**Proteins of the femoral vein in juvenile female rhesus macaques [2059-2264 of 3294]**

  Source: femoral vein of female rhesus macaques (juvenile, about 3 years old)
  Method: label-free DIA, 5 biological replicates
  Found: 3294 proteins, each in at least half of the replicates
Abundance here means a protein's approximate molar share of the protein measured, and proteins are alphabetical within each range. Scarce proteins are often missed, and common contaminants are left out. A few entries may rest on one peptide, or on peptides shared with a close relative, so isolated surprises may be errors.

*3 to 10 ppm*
Immunglobulin light chain variable region (A0A0H4LDV5); A0A1D5Q0S1; A0A1D5Q3M7; A0A1D5Q4Q7; A0A1D5Q6M9; A0A1D5Q8K6; A0A1D5QA53; A0A1D5QE69; A0A1D5QES7; A0A1D5QG28; A0A1D5QGZ9; A0A1D5QJQ3; A0A1D5QJU5; A0A1D5QKM8; A0A1D5QL47; A0A1D5QL88; A0A1D5QTJ0; A0A1D5QTZ3; A0A1D5QUF4; A0A1D5QWM5; A0A1D5QYT5; A0A1D5R118; Ig-like domain-containing protein (A0A1D5R185); A0A1D5R3X8; A0A1D5R708.
A0A1D5RAN8; A0A1D5RD87; A0A1D5RDC1; A0A1D5RFP2; ATP binding cassette subfamily A member 8 (ABCA8) [A0A1D5QKQ4]; Abl interactor 2 (ABI2) [A0A1D5QAQ1]; Aggrecan core protein (ACAN) [F6ZXF7]; Acyl-coenzyme A thioesterase 13 (ACOT13) [F6PMY5]; palmitoyl-CoA hydrolase (ACOT4) [A0A1D5RFZ2]; Aminoacylase-1 (ACY1) [H9EWL7]; Adhesion G protein-coupled receptor E5 (ADGRE5) [F6TY46]; Adiponectin H (ADIH) [A0A3B0IXM6]; Activator of 90 kDa heat shock protein ATPase homolog 1 (AHSA1) [A0A1D5QXA8]; AMP deaminase (AMPD2) [F6VKG7]; Rabankyrin-5 (ANKFY1) [A0A1D5QTD3]; AP-3 complex subunit beta (AP3B1) [H9G140]; Apoptosis inhibitor 5 (API5) [A0A1D5R2W1]; Rho GTPase-activating protein 18 (ARHGAP18) [F6W8H8]; Rho guanine nucleotide exchange factor 17 (ARHGEF17) [F7DFN9]; Rho guanine nucleotide exchange factor 2 (ARHGEF2) [F7BYT9]; Apoptosis regulator BAX (BAX) [F6ZV71]; Basic leucine zipper and W2 domains 1 (BZW1) [F6ZFX8]; eIF5-mimic protein 1 (BZW2) [F7HNR9]; Basophilic leukemia-expressed protein Bles03 (C14H11orf68) [A0A1D5QRN8]; Calcium binding protein 39 like (CAB39L) [F6ZM32].
Caldesmon isoform 5 (CALD1) [F7H4L9]; calcium/calmodulin-dependent protein kinase (CAMK2D) [F6UGY3]; Coiled-coil domain-containing protein 93 (CCDC93) [A0A1D5Q7M7]; Tetraspanin (CD63) [F6XET9]; Properdin (CFP) [F7CGG5]; Cytoskeleton-associated protein 4 (CKAP4) [I0FNS0]; Canopy FGF signaling regulator 4 (CNPY4) [F6YGW4]; Coatomer subunit epsilon (COPE) [A0A1D5QQ24]; Exportin-2 (CSE1L) [F7AUV0]; Tyrosine-protein kinase (CSK) [F7GRP2]; non-specific serine/threonine protein kinase (CSNK1E) [F6R2T7]; Cytoplasmic FMR1-interacting protein 1 isoform a (CYFIP1) [H9F9R7]; Dehydrogenase/reductase SDR family member 1 (DHRS1) [F6TF03]; ATP-dependent RNA helicase DHX15 (DHX15) [F6YQX3]; DnaJ homolog subfamily A member 2 (DNAJA2) [G7NP88]; Dual specificity protein phosphatase 23 (DUSP23) [F7HEX0]; Selenocysteine-specific elongation factor (EEFSEC) [F6ZZD3]; Hydroxymethylglutaryl-CoA lyase, mitochondrial (EGK_00374) [G7MHM7]; ADP-ribosylhydrolase ARH3 (EGK_00555) [F7GY61]; 26S proteasome non-ATPase regulatory subunit 4 (EGK_01256) [G7MDK1]; Heat shock protein family A (Hsp70) member 12B (EGK_02619) [G7N2U9]; Tripeptidyl-peptidase 1 (EGK_06529) [G7NE04]; NLR family member X1 (EGK_06982) [G7NCK0]; AFG3-like protein 2 (EGK_09507) [G7NK86]; Trans-1,2-dihydrobenzene-1,2-diol dehydrogenase (EGK_10862) [G7NNS2].
LIM domain-containing protein 1 (EGK_11721) [G7MIU8]; Retinoic acid receptor responder protein 2 (EGK_14326) [G7MNA0]; Nesprin-1 (EGK_15245) [G7MQ38]; Aspartyl/asparaginyl beta-hydroxylase (EGK_18986) [G7MZF6]; Plectin (EGK_19349) [G7N0A1]; Eukaryotic Translation initiation factor 1B (EIF1B) [A0A1D5R466]; protein-synthesizing GTPase (EIF2S3) [F7DQV0]; Eukaryotic translation initiation factor 3 subunit B (EIF3B) [F6RP77]; Protein enabled homolog (ENAH) [A0A1D5RDQ7]; Ectonucleoside triphosphate diphosphohydrolase 2 (ENTPD2) [F7C527]; Erythrocyte membrane protein band 4.1 like 3 (EPB41L3) [A0A1D5Q5C5]; EPM2A interacting protein 1 (EPM2AIP1) [A0A1D5QGL5]; Epidermal growth factor receptor pathway substrate 15 (EPS15) [F7HFU6]; Epidermal growth factor receptor substrate 15-like 1 (EPS15L1) [A0A1D5QFR2]; Eosinophil peroxidase (EPX) [F7H275]; ERI1 exoribonuclease 3 (ERI3) [F6PT31]; Endothelial cell-selective adhesion molecule (ESAM) [F6THA2]; Electron transfer flavoprotein-ubiquinone oxidoreductase (ETFDH) [F6TD22]; F6QFM9; F6RW81; F6S099; F6S5A2; F6SI36; F6SP91; F6TVW3.
F6UG50; F6W8T6; F6Z678; F7ASE5; F7CBR8; F7F880; Kringle domain-containing protein (F7FPV8); F7G8J6; F7GWJ4; F7GWU2; F7GXK2; F7HQL2; peptidylprolyl isomerase (FKBP9) [A0A1D5QGK8]; N-acetylgalactosamine kinase (GALK2) [F7A7E8]; Guanylate binding protein family member 6 (GBP6) [F6TR70]; Glutamate--cysteine ligase (GCLC) [F7EZ43]; Glutathione hydrolase 5 proenzyme (GGT5) [H9Z2M1]; Ganglioside GM2 activator (GM2A) [A0A1D5RJB7]; Gephyrin (GPHN) [H9FNK4]; 3-hydroxyisobutyrate dehydrogenase (HIBADH) [F6W2R9]; Adenosine 5'-monophosphoramidase HINT3 (HINT3) [A0A1D5QWF7]; Protein Hook homolog 3 (HOOK3) [F7GTC3]; Hippocalcin-like protein 1 (HPCAL1) [F6ZAW8]; Serine protease HTRA1 (HTRA1) [H9FX91]; Intercellular adhesion molecule 1 (ICAM1) [G7NKZ5].
Insulin-degrading enzyme (IDE) [F7EFM6]; Importin 7 (IPO7) [F7H1R6]; Kalirin (KALRN) [A0A1D5Q0W4]; Lipopolysaccharide-binding protein (LBP) [F6T094]; Delta(14)-sterol reductase LBR (LBR) [F7EBC6]; Leucine carboxyl methyltransferase 1 (LCMT1) [F6RCY5]; Protein lin-7 homolog (LIN7C) [F7DL15]; Leucyl-cystinyl aminopeptidase (LNPEP) [F7A1I2]; Tryptase delta 1 (LOC100425930) [F7DRM2]; Myosin-7 (LOC100428939) [A0A1D5QVF5]; Heterogeneous nuclear ribonucleoprotein H2 (LOC703365) [F7BG13]; Phosphoserine phosphatase (LOC715687) [A0A1D5Q3B0]; U6 snRNA-associated Sm-like protein LSm6 (LSM6) [F7GFC7]; Core histone macro-H2A (MACROH2A2) [F7GWS8]; Microtubule associated protein 1 light chain 3 alpha (MAP1LC3A) [A0A1D5QDJ4]; Malic enzyme (ME2) [A0A1D5Q5Y2]; Glutathione S-transferase 3, mitochondrial (MGST3) [F7B1G5]; Mitochondrial carrier homolog 1 (MTCH1) [F6RSL8]; Metadherin (MTDH) [A0A1D5QDU1]; Myotubularin related protein 6 (MTMR6) [F6XZI9]; Mucin-like 1 (MUCL1) [A0A0E4FJP8]; NADH-ubiquinone oxidoreductase chain 3 (ND3) [A0A088CEX5]; NADH dehydrogenase [ubiquinone] 1 beta subcomplex subunit 1 (NDUFB1) [F6XBM3]; NADH dehydrogenase [ubiquinone] 1 beta subcomplex subunit 3 (NDUFB3) [F6VFX1]; Nestin (NES) [A0A1D5Q2E6].
Neurofibromin (NF1) [H9ENQ9]; NIF3-like protein 1 (NIF3L1) [F7B590]; Nuclear migration protein nudC (NUDC) [H9FNY2]; Bis(5'-nucleosyl)-tetraphosphatase [asymmetrical] (NUDT2) [F7HCE0]; PEST proteolytic signal-containing nuclear protein (PCNP) [F6R4G2]; Phosphodiesterase (PDE3A) [F7HBP7]; Phosphodiesterase (PDE5A) [A0A1D5R6Z5]; Platelet-derived growth factor receptor beta (PDGFRB) [F7BTH1]; Phosphatidylinositol 3-kinase regulatory subunit alpha (PIK3R1) [F7BZL6]; Pirin (PIR) [F6S6S2]; Protein phosphatase 1A (PPM1A) [A0A1D5QCM8]; Serine/threonine-protein phosphatase 2A 56 kDa regulatory subunit (PPP2R5A) [A0A1D5Q6M6]; Protein kinase AMP-activated non-catalytic subunit gamma 2 (PRKAG2) [A0A1D5R5V9]; Exopolyphosphatase PRUNE1 (PRUNE1) [F6T7I7]; Proteasome subunit beta (PSMB9) [F6UNF6]; 26S proteasome regulatory subunit 10B (PSMC6) [H9FXF5]; 26S proteasome non-ATPase regulatory subunit 13 (PSMD13) [A0A1D5QXJ6]; Nicotinate-nucleotide pyrophosphorylase [carboxylating] (QPRT) [A0A1D5RE81]; Arginine--tRNA ligase, cytoplasmic (RARS1) [F7ED88]; GTP-binding protein Rheb (RHEB) [F7H5C5]; Protein XRP2 (RP2) [G7NT32]; RUS family member 1 (RUSF1) [F6REH0]; Ribosome maturation protein SBDS (SBDS) [G7MP28]; SEC23-interacting protein (SEC23IP) [F7ELL6]; Protein transport protein Sec61 subunit gamma (SEC61G) [F7HPN8].
Translocation protein SEC62 (SEC62) [F6TBV4]; Alpha-1-antitrypsin (SERPINA7) [F7DIN9]; Endophilin-B1 (SH3GLB1) [A0A1D5Q796]; Endophilin-B2 (SH3GLB2) [F7HSH5]; Sorting nexin-17 (SNX17) [A0A1D5QIM9]; Sorting nexin (SNX5) [F7AE06]; Sorting nexin (SNX6) [F7FEN7]; Serine and arginine repetitive matrix 1 (SRRM1) [A0A1D5R2S0]; Stabilin-1 (STAB1) [F7H956]; Striatin-3 (STRN3) [F7C5N3]; TBC1 domain family member 13 (TBC1D13) [G7NFR4]; Tudor domain containing 15 (TDRD15) [A0A1D5QL21]; Testin (TES) [F7ERF2]; tRNA(His) guanylyltransferase (THG1L) [G7MVS0]; Thimet oligopeptidase (THOP1) [F7FGE8]; Transmembrane protein 65 (TMEM65) [H9F877]; Tubulin polymerization-promoting protein (TPPP) [F6YD17]; TSC22 domain family protein 1 (TSC22D1) [A0A1D5RDM4]; Tumor susceptibility 101 (TSG101) [F7GPU5]; U2 small nuclear RNA auxiliary factor 1 (U2AF1) [F7BT41]; Uveal autoantigen with coiled-coil domains and ankyrin repeats (UACA) [A0A1D5QXG6]; NEDD8-activating enzyme E1 catalytic subunit (UBA3) [F7FCV2]; Ubiquitin-like modifier-activating enzyme 6 (UBA6) [F7GVQ5]; UBA domain containing 1 (UBAC1) [F7C939]; Ubiquitin carboxyl-terminal hydrolase (UCHL3) [I0FMS4].
Ubiquitin recognition factor in ER associated degradation 1 (UFD1) [F6SHL7]; Protein unc-13 homolog D (UNC13D) [F7H074]; VPS26, retromer complex component B (VPS26B) [A0A1D5Q748]; Vacuolar protein sorting-associated protein 29 (VPS29) [A0A1D5QIR8]; Wolframin (WFS1) [F6Z3A4]; Carboxypeptidase B2 (ZC3H13) [F7HQV3].